**N-glycoproteins in human urine collected before digital rectal examination [1-303 of 606]**

Urine was collected from men undergoing diagnostic prostate biopsy for suspected prostate cancer, before any digital rectal examination. A rectal exam massages the prostate and releases its secretions into urine, so pre-exam urine carries less prostate-derived material. Glycosylated peptides were enriched from digested urine, and their N-glycans were removed with PNGase F before data-independent acquisition mass spectrometry. Because of this enrichment, glycoproteins predominate.

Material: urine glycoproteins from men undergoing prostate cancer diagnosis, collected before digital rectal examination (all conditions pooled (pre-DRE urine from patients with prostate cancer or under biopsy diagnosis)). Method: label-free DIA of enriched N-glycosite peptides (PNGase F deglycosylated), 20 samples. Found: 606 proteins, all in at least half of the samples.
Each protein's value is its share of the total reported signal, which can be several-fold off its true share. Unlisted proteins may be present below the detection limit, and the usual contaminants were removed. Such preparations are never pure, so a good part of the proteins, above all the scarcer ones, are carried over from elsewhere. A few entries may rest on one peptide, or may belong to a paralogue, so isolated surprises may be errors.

gene	name	amount (%)
PRELP	Prolargin	4.3
PTGDS	Prostaglandin-H2 D-isomerase	2.9
PI16	Peptidase inhibitor 16	2.4
ORM1	Alpha-1-acid glycoprotein 1	2.3
IGKC	Immunoglobulin kappa constant	1.7
ORM2	Alpha-1-acid glycoprotein 2	1.4
SULF2	Extracellular sulfatase Sulf-2	1
RNASE1	Ribonuclease pancreatic	1
AZGP1	Zinc-alpha-2-glycoprotein	0.98
WBP1	WW domain-binding protein 1	0.98
AMBP	Protein AMBP	0.95
CD59	CD59 glycoprotein	0.9
IGHG2	Immunoglobulin heavy constant gamma 2	0.88
ALB	Albumin	0.87
APOD	Apolipoprotein D	0.82
IGLC2/IGLC3	Immunoglobulin lambda constant 2	0.81
P0DOX7	Immunoglobulin kappa light chain	0.77
HP	Haptoglobin	0.76
P0DOX8	Immunoglobulin lambda-1 light chain	0.69
SPINT2	Kunitz-type protease inhibitor 2	0.6
YIPF3	Protein YIPF3	0.6
PIK3IP1	Phosphoinositide-3-kinase-interacting protein 1	0.57
PRNP	Major prion protein	0.56
SHISA5	Protein shisa-5	0.54
KNG1	Kininogen-1	0.53
AHSG	Alpha-2-HS-glycoprotein	0.52
UMOD	Uromodulin	0.51
IGKV3-15	Immunoglobulin kappa variable 3-15	0.46
P0DOX5	Immunoglobulin gamma-1 heavy chain	0.45
CD27	CD27 antigen	0.41
MMRN1	Multimerin-1	0.39
IGF2	Insulin-like growth factor 2	0.37
P0DOX2	Immunoglobulin alpha-2 heavy chain	0.37
SPP1	Osteopontin	0.37
ADGRF5	Adhesion G protein-coupled receptor F5	0.36
CD44	CD44 antigen	0.35
DEFA1/DEFA3	Neutrophil defensin 1	0.35
LGALS3BP	Galectin-3-binding protein	0.35
IGHG4	Immunoglobulin heavy constant gamma 4	0.35
HPX	Hemopexin	0.34
IGHA1	Immunoglobulin heavy constant alpha 1	0.33
DKK2	Dickkopf-related protein 2	0.33
SLC39A6	Zinc transporter ZIP6	0.32
IGFBP3	Insulin-like growth factor-binding protein 3	0.32
TF	Serotransferrin	0.32
LRG1	Leucine-rich alpha-2-glycoprotein	0.32
WFDC2	WAP four-disulfide core domain protein 2	0.31
CD163	Scavenger receptor cysteine-rich type 1 protein M130	0.31
SDC1	Syndecan-1	0.3
SERPINA1	Alpha-1-antitrypsin	0.3
DDX3X/DDX3Y	ATP-dependent RNA helicase DDX3X	0.29
FNDC5	Fibronectin type III domain-containing protein 5	0.29
ICOSLG	ICOS ligand	0.29
ANTXR1	Anthrax toxin receptor 1	0.28
PIGR	Polymeric immunoglobulin receptor	0.28
IGKV1D-33/IGKV1-33	Immunoglobulin kappa variable 1D-33	0.28
SLURP1	Secreted Ly-6/uPAR-related protein 1	0.28
NBL1	Neuroblastoma suppressor of tumorigenicity 1	0.28
CLU	Clusterin	0.27
PLAU	Urokinase-type plasminogen activator	0.27
SH3BGRL3	SH3 domain-binding glutamic acid-rich-like protein 3	0.26
LAMP3	Lysosome-associated membrane glycoprotein 3	0.26
LAIR1	Leukocyte-associated immunoglobulin-like receptor 1	0.26
PRG2	Bone marrow proteoglycan	0.26
ADGRE5	Adhesion G protein-coupled receptor E5	0.25
GUSB	Beta-glucuronidase	0.25
SCN1B	Sodium channel regulatory subunit beta-1	0.25
IGKV3-20	Immunoglobulin kappa variable 3-20	0.24
LYVE1	Lymphatic vessel endothelial hyaluronic acid receptor 1	0.24
IGKV3D-11/IGKV3-11	Immunoglobulin kappa variable 3D-11	0.24
VEGFC	Vascular endothelial growth factor C	0.23
CEACAM8	Cell adhesion molecule CEACAM8	0.23
NCL	Nucleolin	0.23
FGA	Fibrinogen alpha chain	0.23
CCN3	CCN family member 3	0.23
FZD4	Frizzled-4	0.23
REG1A	Lithostathine-1-alpha	0.22
GPR37L1	G-protein coupled receptor 37-like 1	0.22
ACP3	Prostatic acid phosphatase	0.22
IGKV3D-20	Immunoglobulin kappa variable 3D-20	0.22
EVI2A	Protein EVI2A	0.22
MASP2	Mannan-binding lectin serine protease 2	0.22
CPB2	Carboxypeptidase B2	0.22
FSTL1	Follistatin-related protein 1	0.22
ACAN	Aggrecan core protein	0.21
APOH	Beta-2-glycoprotein 1	0.21
IL18BP	Interleukin-18-binding protein	0.21
ITIH4	Inter-alpha-trypsin inhibitor heavy chain H4	0.21
QPCT	Glutaminyl-peptide cyclotransferase	0.21
TIMP1	Metalloproteinase inhibitor 1	0.21
ATRN	Attractin	0.2
BPTF	Nucleosome-remodeling factor subunit BPTF	0.2
VMO1	Vitelline membrane outer layer protein 1 homolog	0.19
TWSG1	Twisted gastrulation protein homolog 1	0.19
FDFT1	Squalene synthase	0.18
CD34	Hematopoietic progenitor cell antigen CD34	0.18
AXL	Tyrosine-protein kinase receptor UFO	0.18
IGHM	Immunoglobulin heavy constant mu	0.18
F2	Prothrombin	0.18
LCN2	Neutrophil gelatinase-associated lipocalin	0.18
LPA	Apolipoprotein(a)	0.18
VASN	Vasorin	0.18
KIFC3	Kinesin-like protein KIFC3	0.17
CADM1	Cell adhesion molecule 1	0.17
ACAA1	3-ketoacyl-CoA thiolase, peroxisomal	0.17
GOLM1	Golgi membrane protein 1	0.17
C7	Complement component C7	0.17
MRC2	C-type mannose receptor 2	0.17
IGHV1-18	Immunoglobulin heavy variable 1-18	0.17
PGA4/PGA3/PGA5	Pepsin A-4	0.17
CP	Ceruloplasmin	0.17
F2R	Proteinase-activated receptor 1	0.17
H1-5	Histone H1.5	0.16
CADM4	Cell adhesion molecule 4	0.16
TFPI	Tissue factor pathway inhibitor	0.16
MME	Neprilysin	0.16
LAMP1	Lysosome-associated membrane glycoprotein 1	0.16
CD55	Complement decay-accelerating factor	0.16
EFEMP1	EGF-containing fibulin-like extracellular matrix protein 1	0.16
SERPINA3	Alpha-1-antichymotrypsin	0.16
JCHAIN	Immunoglobulin J chain	0.16
TFF1	Trefoil factor 1	0.16
NEB	Nebulin	0.16
IGKV4-1	Immunoglobulin kappa variable 4-1	0.16
TMEM87A	Transmembrane protein 87A	0.15
C11orf24	Uncharacterized protein C11orf24	0.15
NCAM1	Neural cell adhesion molecule 1	0.15
IGHG3	Immunoglobulin heavy constant gamma 3	0.15
LEAP2	Liver-expressed antimicrobial peptide 2	0.15
HEG1	Protein HEG homolog 1	0.15
SYNE2	Nesprin-2	0.15
LOX	Protein-lysine 6-oxidase	0.15
RNASE2	Non-secretory ribonuclease	0.15
SHISA7	Protein shisa-7	0.15
FBLN5	Fibulin-5	0.15
BSG	Basigin	0.15
HSPG2	Basement membrane-specific heparan sulfate proteoglycan core protein	0.15
IGKV2-28/IGKV2D-28	Immunoglobulin kappa variable 2-28	0.14
KLK1	Kallikrein-1	0.14
APLP1	Amyloid beta precursor like protein 1	0.14
C11orf87	Uncharacterized protein C11orf87	0.14
COL6A1	Collagen alpha-1(VI) chain	0.14
SERPING1	Plasma protease C1 inhibitor	0.14
ACP2	Lysosomal acid phosphatase	0.14
AMY2B	Alpha-amylase 2B	0.14
SCGB1A1	Uteroglobin	0.14
OGN	Mimecan	0.14
SIAE	Sialate O-acetylesterase	0.14
ARHGEF2	Rho guanine nucleotide exchange factor 2	0.14
DSC2	Desmocollin-2	0.14
GM2A	Ganglioside GM2 activator	0.14
CSF1	Macrophage colony-stimulating factor 1	0.14
CFI	Complement factor I	0.14
CHGB	Secretogranin-1	0.13
AFM	Afamin	0.13
GAA	Lysosomal alpha-glucosidase	0.13
GNS	N-acetylglucosamine-6-sulfatase	0.13
ATP5PD	ATP synthase peripheral stalk subunit d, mitochondrial	0.13
VNN1	Pantetheinase	0.13
IL4R	Interleukin-4 receptor subunit alpha	0.13
SERPINI1	Neuroserpin	0.13
SIRPA	Tyrosine-protein phosphatase non-receptor type substrate 1	0.13
SUSD2	Sushi domain-containing protein 2	0.13
NAPSA	Napsin-A	0.13
TNR	Tenascin-R	0.13
PROCR	Endothelial protein C receptor	0.13
VGF	Neurosecretory protein VGF	0.13
CTSL	Procathepsin L	0.12
TSPAN3	Tetraspanin-3	0.12
DSG4	Desmoglein-4	0.12
SEMG1	Semenogelin-1	0.12
LTF	Lactotransferrin	0.12
CTSD	Cathepsin D	0.12
CLN5	Bis(monoacylglycero)phosphate synthase CLN5	0.12
SERPINA5	Plasma serine protease inhibitor	0.12
CD276	CD276 antigen	0.12
CD14	Monocyte differentiation antigen CD14	0.12
CDH1	Cadherin-1	0.11
RPS24	Small ribosomal subunit protein eS24	0.11
CPN2	Carboxypeptidase N subunit 2	0.11
DOCK10	Dedicator of cytokinesis protein 10	0.11
OPCML	Opioid-binding protein/cell adhesion molecule	0.11
LRRC19	Leucine-rich repeat-containing protein 19	0.11
RBP4	Retinol-binding protein 4	0.11
ASPN	Asporin	0.11
MADCAM1	Mucosal addressin cell adhesion molecule 1	0.11
PGLYRP1	Peptidoglycan recognition protein 1	0.1
LMAN2	Vesicular integral-membrane protein VIP36	0.1
SLC44A2	Choline transporter-like protein 2	0.1
DEFB1	Beta-defensin 1	0.1
LAMP2	Lysosome-associated membrane glycoprotein 2	0.1
LTBP4	Latent-transforming growth factor beta-binding protein 4	0.1
DCAF11	DDB1- and CUL4-associated factor 11	0.1
SLITRK1	SLIT and NTRK-like protein 1	0.1
CNTN1	Contactin-1	0.1
NTRK2	BDNF/NT-3 growth factors receptor	0.099
CTBS	Di-N-acetylchitobiase	0.098
FN1	Fibronectin	0.098
IGFBP7	Insulin-like growth factor-binding protein 7	0.098
COL1A1	Collagen alpha-1(I) chain	0.098
CTSC	Dipeptidyl peptidase 1	0.097
ASGR1	Asialoglycoprotein receptor 1	0.096
SERPINA7	Thyroxine-binding globulin	0.096
NAGLU	Alpha-N-acetylglucosaminidase	0.095
IGLV1-47	Immunoglobulin lambda variable 1-47	0.094
SEPTIN7	Septin-7	0.094
CDH13	Cadherin-13	0.093
IL6ST	Interleukin-6 receptor subunit beta	0.093
SLC25A46	Mitochondrial outer membrane protein SLC25A46	0.093
THY1	Thy-1 membrane glycoprotein	0.092
PDGFRA	Platelet-derived growth factor receptor alpha	0.092
DOK4	Docking protein 4	0.092
CFHR1	Complement factor H-related protein 1	0.089
SLURP2	Secreted Ly-6/uPAR domain-containing protein 2	0.088
KLK3	Prostate-specific antigen	0.087
LRRN4CL	LRRN4 C-terminal-like protein	0.087
NID1	Nidogen-1	0.087
ICAM2	Intercellular adhesion molecule 2	0.086
FGL2	Fibroleukin	0.086
TFF3	Trefoil factor 3	0.086
CEACAM5	Cell adhesion molecule CEACAM5	0.086
IGHV3-30/IGHV3-30-5	Immunoglobulin heavy variable 3-30	0.085
ADGRG1	Adhesion G-protein coupled receptor G1	0.085
BTLA	B- and T-lymphocyte attenuator	0.085
MGAM	Maltase-glucoamylase	0.085
SHISA6	Protein shisa-6	0.085
OSCAR	Osteoclast-associated immunoglobulin-like receptor	0.085
A1BG	Alpha-1B-glycoprotein	0.084
TNFRSF14	Tumor necrosis factor receptor superfamily member 14	0.084
ASAH1	Acid ceramidase	0.083
OLFM4	Olfactomedin-4	0.083
FOLR1	Folate receptor alpha	0.082
PLBD2	Putative phospholipase B-like 2	0.082
CRLF1	Cytokine receptor-like factor 1	0.082
CDH15	Cadherin-15	0.082
IGLV8-61	Immunoglobulin lambda variable 8-61	0.082
ROBO4	Roundabout homolog 4	0.081
TFF2	Trefoil factor 2	0.081
LRP1	Prolow-density lipoprotein receptor-related protein 1	0.08
ABI3BP	Target of Nesh-SH3	0.08
EPHB2	Ephrin type-B receptor 2	0.08
NCR3LG1	Natural cytotoxicity triggering receptor 3 ligand 1	0.079
CD248	Endosialin	0.079
TNFRSF11A	Tumor necrosis factor receptor superfamily member 11A	0.078
GYPA	Glycophorin-A	0.078
IGHV1-69	Immunoglobulin heavy variable 1-69	0.078
VTN	Vitronectin	0.078
CLTRN	Collectrin	0.078
ICAM1	Intercellular adhesion molecule 1	0.077
STC1	Stanniocalcin-1	0.077
EGF	Pro-epidermal growth factor	0.076
C3orf80	Uncharacterized membrane protein C3orf80	0.075
C1RL	Complement C1r subcomponent-like protein	0.074
DSG2	Desmoglein-2	0.073
APP	Amyloid-beta precursor protein	0.073
HAVCR2	Hepatitis A virus cellular receptor 2	0.073
C4A	Complement C4-A	0.071
ENPEP	Glutamyl aminopeptidase	0.07
VARS1	Valine--tRNA ligase	0.07
CPQ	Carboxypeptidase Q	0.069
SERTM2	Serine-rich and transmembrane domain-containing 2	0.068
ITGB2	Integrin beta-2	0.068
FLNA	Filamin-A	0.068
COL6A3	Collagen alpha-3(VI) chain	0.067
PRSS8	Prostasin	0.066
NGFR	Tumor necrosis factor receptor superfamily member 16	0.066
VWF	von Willebrand factor	0.066
CST6	Cystatin-M	0.066
LGALS4	Galectin-4	0.065
CACNA2D1	Voltage-dependent calcium channel subunit alpha-2/delta-1	0.065
CD209	CD209 antigen	0.064
GGT1	Glutathione hydrolase 1 proenzyme	0.063
MPZL1	Myelin protein zero-like protein 1	0.063
iRT-Kit_WR_fusion		0.062
LSAMP	Limbic system-associated membrane protein	0.062
MUC6	Mucin-6	0.062
CUBN	Cubilin	0.062
OXSR1	Serine/threonine-protein kinase OSR1	0.061
DLK1	Protein delta homolog 1	0.061
ACTG1	Actin, cytoplasmic 2	0.061
B2M	Beta-2-microglobulin	0.061
CTSB	Cathepsin B	0.061
SLC3A2	Amino acid transporter heavy chain SLC3A2	0.06
USP33	Ubiquitin carboxyl-terminal hydrolase 33	0.06
F11	Coagulation factor XI	0.059
IGLV3-21	Immunoglobulin lambda variable 3-21	0.059
ANPEP	Aminopeptidase N	0.059
LRP2	Low-density lipoprotein receptor-related protein 2	0.059
CFB	Complement factor B	0.059
FLNC	Filamin-C	0.057
DNER	Delta and Notch-like epidermal growth factor-related receptor	0.056
DNASE1	Deoxyribonuclease-1	0.056
HYOU1	Hypoxia up-regulated protein 1	0.055
ACE2	Angiotensin-converting enzyme 2	0.054
GUCA2A	Guanylin	0.053
PTPRN	Receptor-type tyrosine-protein phosphatase-like N	0.052
FBN1	Fibrillin-1	0.052
RAMP3	Receptor activity-modifying protein 3	0.051
GLB1	Beta-galactosidase	0.051
RELT	Tumor necrosis factor receptor superfamily member 19L	0.051
EFEMP2	EGF-containing fibulin-like extracellular matrix protein 2	0.051
TYRO3	Tyrosine-protein kinase receptor TYRO3	0.051
IGKV3D-15	Immunoglobulin kappa variable 3D-15	0.051

Plasma-derived proteins feature strongly: orosomucoids (ORM1, ORM2), AMBP, haptoglobin, albumin and many immunoglobulin chains. Kidney and urinary-tract products such as prostaglandin D synthase (PTGDS), uromodulin and CD59 are also prominent. Zinc-alpha-2-glycoprotein (AZGP1), which is abundant in prostate secretions, ranks high even without a prior rectal exam. Values are shares of the total enriched-glycopeptide signal, not amounts of each protein in urine.